**Homo sapiens ZFPM1, Zinc finger protein ZFPM1**

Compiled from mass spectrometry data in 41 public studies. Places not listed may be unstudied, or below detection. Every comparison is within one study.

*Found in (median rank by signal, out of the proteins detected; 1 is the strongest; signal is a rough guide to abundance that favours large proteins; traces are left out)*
• KBM-7 cells | no. 3000 of 7500 (1 study)
• HEL92.1.7 cells | no. 3000 of 5800 (1 study)
• colon organoids | no. 3600 of 7500 (1 study)
• K562 cells | no. 3800 of 7700 (9 studies, middle half 3200 to 4500)
• Huh7 cells | no. 4400 of 9800 (3 studies, 4000 to 4500)
• SET-2 cells | no. 3700 of 5900 (1 study)
• TEX cells | no. 4000 of 6800 (1 study)
• SK-N-BE(2) cells | no. 3900 of 6000 (1 study)
• Huh7 cells (Homo sapiens with SARS coronavirus) | no. 4100 of 6500 (1 study)
• MEL202 R625G-DEG cells | no. 4600 of 7900 (1 study)
• Huh7 cells (Homo sapiens with MERS coronavirus) | no. 4300 of 6900 (1 study)
• H460 cells | no. 4500 of 6500 (1 study)
• transplanted colon organoids | no. 4600 of 6700 (1 study)
• SH-SY5Y cells | no. 5600 of 9400 (1 study)
• Merkel cell carcinoma xenograft tumor (Homo sapiens with Mus musculus) | no. 6300 of 11000 (1 study)
• HCT116 cells | no. 6700 of 11000 (1 study)
• SK-MEL-28 cells | no. 7100 of 11000 (1 study)
• LS180 cells | no. 7500 of 11000 (1 study)

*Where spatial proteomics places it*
• nucleus | NCI-H1975 cells

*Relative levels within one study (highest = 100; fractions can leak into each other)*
• MCF7 cells 100, HCC70 cells 87, LCC2 cells 74, HCC1954 cells 71, down to SK-BR-3 cells 36
• BT-20 cells 100, MCF7 cells 86, CAL-51 cells 60, T47D cells 58, down to HCC1419 cells 44
• HEL92.1.7 cells 100, SET-2 cells 67, UT-7 cells 36, KG-1 cells 29, down to NB4 cells 12
• KARPAS-45 cells 100, HPB-ALL cells 91, PEER cells 67, MOLT-16 cells 60, down to SUP-B15 cells 15
• MOLM-16 cells 100, K562 cells 61, NOMO-1 cells 6

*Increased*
• riboflavin-deficient vs 1 µM riboflavin medium, 144 h, in human A375 melanoma cells: 1.5× (n=5)
• 14 days on 2D polystyrene vs day 0, in CD34-positive hematopoietic stem cells from mobilized peripheral blood of healthy donors, expanded in vitro: 1.8× (n=4)
• day 11 vs day 7 of culture, in human hematopoietic stem cells cultured ex vivo: 4.8× (n=4)
• 8 uM Bortezomib (4 h) vs untreated, senescent cells, in human IMR90 lung fibroblasts: 1.7× (n=4)
• day 1 vs day 0 of neuronal differentiation, in H9 human embryonic stem cells differentiating into induced neurons by NGN2 induction: 1.7× (n=2)
• day 2 vs day 0 of neuronal differentiation, in H9 human embryonic stem cells differentiating into induced neurons by NGN2 induction: 2.5× (n=2)
• day 4 vs day 0 of neuronal differentiation, in H9 human embryonic stem cells differentiating into induced neurons by NGN2 induction: 3.8× (n=2)
• day 6 vs day 0 of neuronal differentiation, in H9 human embryonic stem cells differentiating into induced neurons by NGN2 induction: 4.1× (n=2); this study has 2 more such comparisons
• day 7 of differentiation vs day 0 iPSCs, in human Ff-I01 iPSCs differentiated into hepatocyte-like cells in 2D culture: 1.9× (n=3)
• day 9 of differentiation vs day 0 iPSCs, in human Ff-I01 iPSCs differentiated into hepatocyte-like cells in 2D culture: 4.2× (n=3)
• day 11 of differentiation vs day 0 iPSCs, in human Ff-I01 iPSCs differentiated into hepatocyte-like cells in 2D culture: 2.9× (n=3)
• day 13 of differentiation vs day 0 iPSCs, in human Ff-I01 iPSCs differentiated into hepatocyte-like cells in 2D culture: 1.9× (n=3)

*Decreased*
• differentiated cells vs stem cells, in differentiated epithelial cells of human colon organoids grown in vitro vs stem cells of human colon organoids grown in vitro: 2× (n=3)
• interferon gamma (600 ng/ml, 48 h) vs DMSO vehicle control, in colorectal cancer patient-derived organoid cells expanded in culture: 1.8× (n=3)
• heat shock (0 h recovery) vs mock shock, in NP-40-soluble proteins of human K562 cells: 1.5× (n=3)
• heat shock (1 h recovery) vs mock shock, in NP-40-soluble proteins of human K562 cells: 1.4× (n=3)
• heat shock (2 h recovery) vs mock shock, in NP-40-soluble proteins of human K562 cells: 1.3× (n=3)
• IFN-γ (48 h) vs no IFN-γ, both with PTP4A1 siRNA, in human NCI-H1944 lung adenocarcinoma cells: 1.4× (n=3)

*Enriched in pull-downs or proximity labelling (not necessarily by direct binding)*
• AFG3L2-His pull-down vs cells without His-tagged bait, in anti-His pull-downs from human HEK293T Flp-In T-REx cells after DSP cross-linking and digitonin lysis: 3.8× (n=4)
• AFG3L2 E408Q-His pull-down vs cells without His-tagged bait, in anti-His pull-downs from human HEK293T Flp-In T-REx cells after DSP cross-linking and digitonin lysis: 3.1× (n=4)
• anti-GATA4 pull-down from wild-type vs GATA4-knockout cells, in anti-GATA4 pull-downs from nuclear extracts of human iPSC-derived cardiac progenitors: quantified only in wild type (n=3)

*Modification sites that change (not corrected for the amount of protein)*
• S61 phosphorylation (Q8IX07): 10% serum (10 min) vs untreated, in human cardiac myocytes (HCM) in culture: 44× higher (n=4)
• S637 phosphorylation (Q8IX07): 10% serum (10 min) vs untreated, in human cardiac myocytes (HCM) in culture: 24× higher (n=4)
• S638 phosphorylation (Q8IX07): 10% serum (10 min) vs untreated, in human HaCaT cells: 23× lower (n=4)
• S668 phosphorylation (Q8IX07): cisplatin for 24 h vs untreated, V5 control cells, in human OVCAR5 ovarian cancer cells: quantified only in V5 cisplatin 24h (n=4)
• S768 phosphorylation (Q8IX07): 10% serum (10 min) vs untreated, in human DLD-1 cells: 21× higher (n=4)
• S768 phosphorylation (Q8IX07): 10% serum (10 min) vs untreated, in human HepG2 cells: 4.2× higher (n=4)
• S786 phosphorylation (Q8IX07): 30 min anti-IgM stimulation vs unstimulated, both with DMSO solvent, in human BL-2 Burkitt lymphoma cells: 1.5× higher (n=2)
• S786 phosphorylation (Q8IX07): activation for 18 h vs unstimulated, in human Jurkat T cells: 1.8× higher (n=3)
• S786 phosphorylation (Q8IX07): vvDD-IL2 vaccinia virus infection vs mock, in human PANC-1 pancreatic carcinoma cells: 1.4× lower (n=4)
• S901 phosphorylation (Q8IX07): hypoxia and glucose deprivation vs normoxia and glucose-replete, in human 5637 bladder cancer cells: 3.5× lower (n=3)
• S901 phosphorylation (Q8IX07): CRP-XL (10 µg/ml, 5 min) vs resting, in washed blood platelets from healthy adult volunteers: 2.1× lower (n=5)
• S901 phosphorylation (Q8IX07): 10% serum (10 min) vs untreated, in human DLD-1 cells: 1.6× lower (n=4)
• S901 phosphorylation (Q8IX07): orthochromatic stage vs polychromatophilic stage, in FACS-sorted erythroid cells from in vitro differentiation of human CD34+ hematopoietic stem and progenitor cells: 1.8× lower (n=4)
• S909 phosphorylation (Q8IX07): orthochromatic stage vs polychromatophilic stage, in FACS-sorted erythroid cells from in vitro differentiation of human CD34+ hematopoietic stem and progenitor cells: 2× lower (n=4)
• S935 phosphorylation (Q8IX07): CRP-XL (10 µg/ml, 5 min) vs resting, in washed blood platelets from healthy adult volunteers: 1.6× higher (n=5)
• S935 phosphorylation (Q8IX07): 10% serum (10 min) vs untreated, in human cardiac myocytes (HCM) in culture: 2.8× higher (n=4)
• T60 phosphorylation (Q8IX07): 10% serum (10 min) vs untreated, in human BT-474 cells: 14× higher (n=4)
• T60 phosphorylation (Q8IX07): 10% serum (10 min) vs untreated, in human cardiac myocytes (HCM) in culture: 1.9× higher (n=4)